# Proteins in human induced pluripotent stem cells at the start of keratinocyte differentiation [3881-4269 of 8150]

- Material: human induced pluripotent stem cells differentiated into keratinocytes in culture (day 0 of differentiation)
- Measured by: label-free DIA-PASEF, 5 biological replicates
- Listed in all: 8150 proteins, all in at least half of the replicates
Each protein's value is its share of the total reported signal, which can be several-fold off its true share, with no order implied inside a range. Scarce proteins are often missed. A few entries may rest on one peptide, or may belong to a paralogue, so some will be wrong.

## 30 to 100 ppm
- ABHD11 – sn-1-specific diacylglycerol lipase ABHD11
- ABHD16A – Phosphatidylserine lipase ABHD16A
- ABHD17B – Alpha/beta hydrolase domain-containing protein 17B
- ABHD4 – (Lyso)-N-acylphosphatidylethanolamine lipase
- ACTR1B – Beta-centractin
- AFG2B – ATPase family gene 2 protein homolog B
- ALG12 – Dol-P-Man:Man(7)GlcNAc(2)-PP-Dol alpha-1,6-mannosyltransferase
- ALPK2 – Alpha-protein kinase 2
- ANKHD1 – Ankyrin repeat and KH domain-containing protein 1
- ARFIP2 – Arfaptin-2
- ARMCX4 – Armadillo repeat-containing X-linked protein 4
- ARVCF – Splicing regulator ARVCF
- AS3MT – Arsenite methyltransferase
- ASCC1 – Activating signal cointegrator 1 complex subunit 1
- ATM – Serine-protein kinase ATM
- ATP6AP2 – Renin receptor
- ATP6V0A2 – V-type proton ATPase 116 kDa subunit a 2
- ATP6V0D1 – V-type proton ATPase subunit d 1
- ATPAF1 – ATP synthase mitochondrial F1 complex assembly factor 1
- BAK1 – Bcl-2 homologous antagonist/killer
- BCAR1 – Breast cancer anti-estrogen resistance protein 1
- BCAS2 – Pre-mRNA-splicing factor SPF27
- BCKDK – Branched-chain alpha-ketoacid dehydrogenase kinase
- BIN3 – Bridging integrator 3
- BIRC2 – Baculoviral IAP repeat-containing protein 2
- BRCC3 – Lys-63-specific deubiquitinase BRCC36
- C1orf198 – Uncharacterized protein C1orf198
- C8orf48 – Uncharacterized protein C8orf48
- CAP2 – Adenylyl cyclase-associated protein 2
- CASC3 – Protein CASC3
- CASTOR2 – Cytosolic arginine sensor for mTORC1 subunit 2
- CCDC51 – Mitochondrial potassium channel
- CCDC88A – Girdin
- CCNL2 – Cyclin-L2
- CCS – Copper chaperone for superoxide dismutase
- CD151 – CD151 antigen
- CDC25C – M-phase inducer phosphatase 3
- CDC37L1 – Hsp90 co-chaperone Cdc37-like 1
- CDH2 – Cadherin-2
- CDK5 – Cyclin-dependent kinase 5
- CDK5RAP1 – Mitochondrial tRNA methylthiotransferase CDK5RAP1
- CEP350 – Centrosome-associated protein 350
- CERS6 – Ceramide synthase 6
- CFAP97 – Cilia- and flagella-associated protein 97
- CHAF1A – Chromatin assembly factor 1 subunit A
- CHD3 – Chromodomain-helicase-DNA-binding protein 3
- CHEK2 – Serine/threonine-protein kinase Chk2
- CHM – Rab proteins geranylgeranyltransferase component A 1
- CHMP6 – Charged multivesicular body protein 6
- CLP1 – Polyribonucleotide 5'-hydroxyl-kinase Clp1
- CLPP – ATP-dependent Clp protease proteolytic subunit, mitochondrial
- CNOT10 – CCR4-NOT transcription complex subunit 10
- CNOT11 – CCR4-NOT transcription complex subunit 11
- COG2 – Conserved oligomeric Golgi complex subunit 2
- COG6 – Conserved oligomeric Golgi complex subunit 6
- COQ6 – Ubiquinone biosynthesis monooxygenase COQ6, mitochondrial
- COQ8B – Atypical kinase COQ8B, mitochondrial
- COX7B – Cytochrome c oxidase subunit 7B, mitochondrial
- CSNK1D – Casein kinase I isoform delta
- CUL5 – Cullin-5
- CUSTOS – Protein CUSTOS
- CUTC – Copper homeostasis protein cutC homolog
- CWF19L1 – CWF19-like protein 1
- CYB5R1 – NADH-cytochrome b5 reductase 1
- CYBC1 – Cytochrome b-245 chaperone 1
- DAG1 – Dystroglycan 1
- DCK – Deoxycytidine kinase
- DCTPP1 – dCTP pyrophosphatase 1
- DDAH1 – N(G),N(G)-dimethylarginine dimethylaminohydrolase 1
- DDB2 – DNA damage-binding protein 2
- DENND10 – DENN domain-containing protein 10
- DGUOK – Deoxyguanosine kinase, mitochondrial
- DHRS7 – Dehydrogenase/reductase SDR family member 7
- DNAJB5 – DnaJ homolog subfamily B member 5
- DNAJC3 – DnaJ homolog subfamily C member 3
- DNM1 – Dynamin-1
- DPH2 – 2-(3-amino-3-carboxypropyl)histidine synthase subunit 2
- DPH6 – Diphthine--ammonia ligase
- DYRK1A – Dual specificity tyrosine-phosphorylation-regulated kinase 1A
- EDC3 – Enhancer of mRNA-decapping protein 3
- EEA1 – Early endosome antigen 1
- EEF2K – Eukaryotic elongation factor 2 kinase
- EIF1 – Eukaryotic translation initiation factor 1
- ELOA – Elongin-A
- ENSA – Alpha-endosulfine
- EXOC8 – Exocyst complex component 8
- EXT2 – Exostosin-2
- FADD – FAS-associated death domain protein
- FAM114A2 – Protein FAM114A2
- FARP1 – FERM, ARHGEF and pleckstrin domain-containing protein 1
- FYTTD1 – UAP56-interacting factor
- GALE – UDP-glucose 4-epimerase
- GATD1 – Glutamine amidotransferase-like class 1 domain-containing protein 1
- GDE1 – Glycerophosphodiester phosphodiesterase 1
- GGA2 – ADP-ribosylation factor-binding protein GGA2
- GIT2 – ARF GTPase-activating protein GIT2
- GLS – Glutaminase kidney isoform, mitochondrial
- GNAI1 – Guanine nucleotide-binding protein G(i) subunit alpha-1
- GNPTG – N-acetylglucosamine-1-phosphotransferase subunit gamma
- GOSR2 – Golgi SNAP receptor complex member 2
- GPN1 – GPN-loop GTPase 1
- HDDC2 – 5'-deoxynucleotidase HDDC2
- HGH1 – Protein HGH1 homolog
- HIF1AN – Hypoxia-inducible factor 1-alpha inhibitor
- HMGCL – Hydroxymethylglutaryl-CoA lyase, mitochondrial
- HOMER1 – Homer protein homolog 1
- HS2ST1 – Heparan sulfate 2-O-sulfotransferase 1
- HTRA2 – Serine protease HTRA2, mitochondrial
- HVCN1 – Voltage-gated hydrogen channel 1
- IGFBP2 – Insulin-like growth factor-binding protein 2
- ITK – Tyrosine-protein kinase ITK/TSK
- JTB – Protein JTB
- KAT6A – Histone acetyltransferase KAT6A
- KDM2B – Lysine-specific demethylase 2B
- KDM4A – Lysine-specific demethylase 4A
- KIAA1217 – Sickle tail protein homolog
- KIDINS220 – Kinase D-interacting substrate of 220 kDa
- KIF21A – Kinesin-like protein KIF21A
- KMT2D – Histone-lysine N-methyltransferase 2D
- LAMA5 – Laminin subunit alpha-5
- LARP7 – La-related protein 7
- LCK – Tyrosine-protein kinase Lck
- LCP1 – Plastin-2
- LDB1 – LIM domain-binding protein 1
- LHPP – Phospholysine phosphohistidine inorganic pyrophosphate phosphatase
- LIPA – Lysosomal acid lipase/cholesteryl ester hydrolase
- LMAN2L – VIP36-like protein
- LRRFIP1 – Leucine-rich repeat flightless-interacting protein 1
- LRSAM1 – E3 ubiquitin-protein ligase LRSAM1
- LSM3 – U6 snRNA-associated Sm-like protein LSm3
- LYN – Tyrosine-protein kinase Lyn
- LYPLAL1 – Lysophospholipase-like protein 1
- LYRM7 – Complex III assembly factor LYRM7
- MAEA – E3 ubiquitin-protein transferase MAEA
- MAN1B1 – Endoplasmic reticulum mannosyl-oligosaccharide 1,2-alpha-mannosidase
- MAP2K3 – Dual specificity mitogen-activated protein kinase kinase 3
- MAP2K7 – Dual specificity mitogen-activated protein kinase kinase 7
- MAP3K7 – Mitogen-activated protein kinase kinase kinase 7
- MB21D2 – Nucleotidyltransferase MB21D2
- MEMO1 – Protein MEMO1
- MEPCE – 7SK snRNA methylphosphate capping enzyme
- METTL21A – Protein N-lysine methyltransferase METTL21A
- MGST2 – Microsomal glutathione S-transferase 2
- MIA2 – Melanoma inhibitory activity protein 2
- MIS12 – Protein MIS12 homolog
- MNAT1 – CDK-activating kinase assembly factor MAT1
- MRC2 – C-type mannose receptor 2
- MRPL55 – Large ribosomal subunit protein mL55
- MRPS14 – Small ribosomal subunit protein uS14m
- MYO18A – Unconventional myosin-XVIIIa
- MYO1D – Unconventional myosin-Id
- MYO9B – Unconventional myosin-IXb
- NADSYN1 – Glutamine-dependent NAD(+) synthetase
- NAF1 – H/ACA ribonucleoprotein complex non-core subunit NAF1
- NAV1 – Neuron navigator 1
- NECTIN1 – Nectin-1
- NEPRO – Nucleolus and neural progenitor protein
- NGLY1 – Peptide-N(4)-(N-acetyl-beta-glucosaminyl)asparagine amidase
- NINL – Ninein-like protein
- NMT2 – Glycylpeptide N-tetradecanoyltransferase 2
- NOM1 – Nucleolar MIF4G domain-containing protein 1
- NOTCH2 – Neurogenic locus notch homolog protein 2
- NUB1 – NEDD8 ultimate buster 1
- NUDT15 – Nucleotide triphosphate diphosphatase NUDT15
- NUF2 – Kinetochore protein Nuf2
- NUSAP1 – Nucleolar and spindle-associated protein 1
- OGFR – Opioid growth factor receptor
- OS9 – Protein OS-9
- OSBPL10 – Oxysterol-binding protein-related protein 10
- OTUD7B – OTU domain-containing protein 7B
- PBX1 – Pre-B-cell leukemia transcription factor 1
- PDLIM3 – PDZ and LIM domain protein 3
- PDYN – Proenkephalin-B
- PECR – Peroxisomal trans-2-enoyl-CoA reductase
- PEX3 – Peroxisomal biogenesis factor 3
- PHKA2 – Phosphorylase b kinase regulatory subunit alpha, liver isoform
- PHLDB1 – Pleckstrin homology-like domain family B member 1
- PIP4P1 – Type 1 phosphatidylinositol 4,5-bisphosphate 4-phosphatase
- PISD – Phosphatidylserine decarboxylase proenzyme, mitochondrial
- PLA2G15 – Lysosomal phospholipase A and acyltransferase
- PLAG1 – Zinc finger protein PLAG1
- PLCD1 – 1-phosphatidylinositol 4,5-bisphosphate phosphodiesterase delta-1
- PLPP3 – Phospholipid phosphatase 3
- PLXNA3 – Plexin-A3
- PLXNB2 – Plexin-B2
- POGLUT2 – Protein O-glucosyltransferase 2
- POLG – DNA polymerase subunit gamma-1
- POLR2I – DNA-directed RNA polymerase II subunit RPB9
- POLR2L – DNA-directed RNA polymerases I, II, and III subunit RPABC5
- POLR3D – DNA-directed RNA polymerase III subunit RPC4
- POLRMT – DNA-directed RNA polymerase, mitochondrial
- PPFIA1 – Liprin-alpha-1
- PPM1E – Protein phosphatase 1E
- PPP1R12C – Protein phosphatase 1 regulatory subunit 12C
- PPP4R1 – Serine/threonine-protein phosphatase 4 regulatory subunit 1
- PRKAA1 – 5'-AMP-activated protein kinase catalytic subunit alpha-1
- PRKAR2B – cAMP-dependent protein kinase type II-beta regulatory subunit
- PRKD2 – Serine/threonine-protein kinase D2
- PRR36 – Proline-rich protein 36
- PSENEN – Gamma-secretase subunit PEN-2
- PSMB8 – Proteasome subunit beta type-8
- PTPN6 – Tyrosine-protein phosphatase non-receptor type 6
- PYGM – Glycogen phosphorylase, muscle form
- QRSL1 – Glutamyl-tRNA(Gln) amidotransferase subunit A, mitochondrial
- RAB3D – Ras-related protein Rab-3D
- RAB4B – Ras-related protein Rab-4B
- RACGAP1 – Rac GTPase-activating protein 1
- RCE1 – CAAX prenyl protease 2
- RDH13 – Retinol dehydrogenase 13
- RELCH – RAB11-binding protein RELCH
- RHBDD2 – Rhomboid domain-containing protein 2
- RHPN2 – Rhophilin-2
- RMND5A – E3 ubiquitin-protein transferase RMND5A
- RNF130 – E3 ubiquitin-protein ligase RNF130
- RNF214 – RING finger protein 214
- RNGTT – mRNA-capping enzyme
- RPRD2 – Regulation of nuclear pre-mRNA domain-containing protein 2
- RPS6KB1 – Ribosomal protein S6 kinase beta-1
- RUFY3 – Protein RUFY3
- S100A13 – Protein S100-A13
- SACS – Sacsin
- SCAI – Protein SCAI
- SDF2L1 – Stromal cell-derived factor 2-like protein 1
- SEMA6A – Semaphorin-6A
- SEPTIN3 – Neuronal-specific septin-3
- SERINC1 – Serine incorporator 1
- SERPINB1 – Leukocyte elastase inhibitor
- SIK2 – Serine/threonine-protein kinase SIK2
- SLBP – Histone RNA hairpin-binding protein
- SLC25A36/SLC25A33 – Solute carrier family 25 member 36
- SLC27A3 – Long-chain fatty acid transport protein 3
- SLC27A4 – Long-chain fatty acid transport protein 4
- SLC31A1 – High affinity copper uptake protein 1
- SLC35B2 – Adenosine 3'-phospho 5'-phosphosulfate transporter 1
- SLC37A4 – Glucose-6-phosphate exchanger SLC37A4
- SNIP1 – Smad nuclear-interacting protein 1
- SNX17 – Sorting nexin-17
- SPAST – Spastin
- SPNS1 – Protein spinster homolog 1
- SRPK2 – SRSF protein kinase 2
- SSH1 – Protein phosphatase Slingshot homolog 1
- STX3 – Syntaxin-3
- STX5 – Syntaxin-5
- SUGP1 – SURP and G-patch domain-containing protein 1
- SYT6 – Synaptotagmin-6
- TASOR – Protein TASOR
- TBC1D22A – TBC1 domain family member 22A
- TBK1 – Serine/threonine-protein kinase TBK1
- TEAD3 – Transcriptional enhancer factor TEF-5
- TGS1 – Trimethylguanosine synthase
- THBS1 – Thrombospondin-1
- THUMPD2 – U6 snRNA (guanine-N(2))-methyltransferase THUMPD2
- TIMMDC1 – Complex I assembly factor TIMMDC1, mitochondrial
- TMED8 – Protein TMED8
- TMEM160 – Transmembrane protein 160
- TMEM68 – DGAT1/2-independent enzyme synthesizing storage lipids
- TOM1 – Target of Myb1 membrane trafficking protein
- TOMM22 – Mitochondrial import receptor subunit TOM22 homolog
- TOP3A – DNA topoisomerase 3-alpha
- TOP3B – DNA topoisomerase 3-beta-1
- TOR1AIP2 – Torsin-1A-interacting protein 2
- TOX4 – TOX high mobility group box family member 4
- TP53I11 – Tumor protein p53-inducible protein 11
- TP53RK – EKC/KEOPS complex subunit TP53RK
- TRAPPC11 – Trafficking protein particle complex subunit 11
- TRAPPC3 – Trafficking protein particle complex subunit 3
- TRIM11 – E3 ubiquitin-protein ligase TRIM11
- TRIM22 – E3 ubiquitin-protein ligase TRIM22
- TRMT2A – tRNA (uracil-5-)-methyltransferase homolog A
- TRMT61A – tRNA (adenine(58)-N(1))-methyltransferase catalytic subunit TRMT61A
- TSPAN13 – Tetraspanin-13
- TSSC4 – U5 small nuclear ribonucleoprotein TSSC4
- TTC9C – Tetratricopeptide repeat protein 9C
- TTF2 – Transcription termination factor 2
- TUT1 – Speckle targeted PIP5K1A-regulated poly(A) polymerase
- TXNDC9 – Thioredoxin domain-containing protein 9
- UBE4A – Ubiquitin conjugation factor E4 A
- UBP1 – Upstream-binding protein 1
- UBQLN2 – Ubiquilin-2
- UGT8 – 2-hydroxyacylsphingosine 1-beta-galactosyltransferase
- UPF3B – Regulator of nonsense transcripts 3B
- USP13 – Ubiquitin carboxyl-terminal hydrolase 13
- USP32 – Ubiquitin carboxyl-terminal hydrolase 32
- VCPIP1 – Deubiquitinating protein VCPIP1
- VPS13A – Intermembrane lipid transfer protein VPS13A
- VPS39 – Vam6/Vps39-like protein
- WDR13 – WD repeat-containing protein 13
- WDR55 – WD repeat-containing protein 55
- WIZ – Protein Wiz
- WNK3 – Serine/threonine-protein kinase WNK3
- WWP2 – NEDD4-like E3 ubiquitin-protein ligase WWP2
- ZDHHC20 – Palmitoyltransferase ZDHHC20
- ZFC3H1 – Zinc finger C3H1 domain-containing protein
- ZNF268 – Zinc finger protein 268
- ZNF330 – Zinc finger protein 330
- ZWINT – Outer kinetochore KNL1 complex subunit ZWINT

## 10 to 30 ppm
- ABT1 – Activator of basal transcription 1
- ACAP2 – Arf-GAP with coiled-coil, ANK repeat and PH domain-containing protein 2
- ACSF3 – Malonate--CoA ligase ACSF3, mitochondrial
- AGAP3 – Arf-GAP with GTPase, ANK repeat and PH domain-containing protein 3
- AHNAK2 – Protein AHNAK2
- ANAPC2 – Anaphase-promoting complex subunit 2
- AP3M2 – AP-3 complex subunit mu-2
- ARHGEF10 – Rho guanine nucleotide exchange factor 10
- AVL9 – Late secretory pathway protein AVL9 homolog
- BTN2A1 – Butyrophilin subfamily 2 member A1
- BUD23 – 18S rRNA (guanine-N(7))-methyltransferase
- C2orf69 – Mitochondrial protein C2orf69
- CAPN2 – Calpain-2 catalytic subunit
- CAPN5 – Calpain-5
- CCDC177 – Coiled-coil domain-containing protein 177
- COL17A1 – Collagen alpha-1(XVII) chain
- CSTF2 – Cleavage stimulation factor subunit 2
- DDR1 – Epithelial discoidin domain-containing receptor 1
- DHRS13 – Dehydrogenase/reductase SDR family member 13
- DMAC2 – Distal membrane-arm assembly complex protein 2
- DMD – Dystrophin
- DUS2 – tRNA-dihydrouridine(20) synthase [NAD(P)+]-like
- ECD – Protein ecdysoneless homolog
- EI24 – Etoposide-induced protein 2.4 homolog
- ELMO2 – Engulfment and cell motility protein 2
- ESRP2 – Epithelial splicing regulatory protein 2
- EXD2 – Exonuclease 3'-5' domain-containing protein 2
- EXOC5 – Exocyst complex component 5
- F8A1 – 40-kDa huntingtin-associated protein
- FDX1 – Adrenodoxin, mitochondrial
- FMR1 – Fragile X messenger ribonucleoprotein 1
- GFER – FAD-linked sulfhydryl oxidase ALR
- GSTCD – Glutathione S-transferase C-terminal domain-containing protein
- GYG2 – Glycogenin-2
- HERC2 – E3 ubiquitin-protein ligase HERC2
- HLTF – Helicase-like transcription factor
- ITCH – E3 ubiquitin-protein ligase Itchy homolog
- KANK1 – KN motif and ankyrin repeat domain-containing protein 1
- KAT8 – Histone acetyltransferase KAT8
- KCTD12 – BTB/POZ domain-containing protein KCTD12
- KIF14 – Kinesin-like protein KIF14
- LENG8 – Leukocyte receptor cluster member 8
- LIN7A – Protein lin-7 homolog A
- LRRFIP2 – Leucine-rich repeat flightless-interacting protein 2
- MAIP1 – m-AAA protease-interacting protein 1, mitochondrial
- MBD1 – Methyl-CpG-binding domain protein 1
- MDP1 – Magnesium-dependent phosphatase 1
- MED15 – Mediator of RNA polymerase II transcription subunit 15
- MRI1 – Methylthioribose-1-phosphate isomerase
- MTX3 – Metaxin-3
- NCOR2 – Nuclear receptor corepressor 2
- NEU1 – Sialidase-1
- OCRL – Inositol polyphosphate 5-phosphatase OCRL
- OXNAD1 – Oxidoreductase NAD-binding domain-containing protein 1
- PALM2AKAP2 – PALM2-AKAP2 fusion protein
- PARVA – Alpha-parvin
- PDE5A – cGMP-specific 3',5'-cyclic phosphodiesterase
- PEF1 – Peflin
- PGK2 – Phosphoglycerate kinase 2
- PI4KA – Phosphatidylinositol 4-kinase alpha
- PICK1 – PRKCA-binding protein
- PRMT7 – Protein arginine N-methyltransferase 7
- RABGAP1 – Rab GTPase-activating protein 1
- RARS2 – Probable arginine--tRNA ligase, mitochondrial
- RNF138 – E3 ubiquitin-protein ligase RNF138
- SCRN2 – Secernin-2
- SIPA1L1 – Signal-induced proliferation-associated 1-like protein 1
- SKA1 – SKA complex subunit 1
- SKA3 – Spindle and kinetochore-associated protein 3
- SLC39A10 – Zinc transporter ZIP10
- SMURF1 – E3 ubiquitin-protein ligase SMURF1
- SNTB2 – Beta-2-syntrophin
- SPTA1 – Spectrin alpha chain, erythrocytic 1
- STX17 – Syntaxin-17
- STX18 – Syntaxin-18
- SYNGR2 – Synaptogyrin-2
- THADA – tRNA (32-2'-O)-methyltransferase regulator THADA
- THG1L – Probable tRNA(His) guanylyltransferase
- TMEM201 – Transmembrane protein 201
- TRAFD1 – TRAF-type zinc finger domain-containing protein 1
- TRAPPC12 – Trafficking protein particle complex subunit 12
- TTC28 – Tetratricopeptide repeat protein 28
- TUBGCP3 – Gamma-tubulin complex component 3
- UTP3 – Something about silencing protein 10
- UXT – Protein UXT
- VCAN – Versican core protein
- VPS35L – VPS35 endosomal protein-sorting factor-like
- VPS53 – Vacuolar protein sorting-associated protein 53 homolog
- VTI1B – Vesicle transport through interaction with t-SNAREs homolog 1B
- WAC – WW domain-containing adapter protein with coiled-coil
- YTHDF1 – YTH domain-containing family protein 1
- ZNF121 – Zinc finger protein 121
- ZNF384 – Zinc finger protein 384